== Solanum lycopersicum Triosephosphate isomerase, cytosolic (LOC101260332) ==

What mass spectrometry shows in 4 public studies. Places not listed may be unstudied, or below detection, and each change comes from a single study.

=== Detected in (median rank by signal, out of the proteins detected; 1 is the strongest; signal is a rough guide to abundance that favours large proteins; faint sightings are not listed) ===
- stamen  #110 of 2100 (1 study)
- leaf  #120 of 2100 (1 study)

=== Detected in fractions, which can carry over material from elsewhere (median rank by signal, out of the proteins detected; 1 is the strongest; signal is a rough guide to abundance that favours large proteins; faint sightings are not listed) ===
- phloem exudate  #67 of 1900 (1 study)
- leaf, apoplast  #78 of 520 (1 study)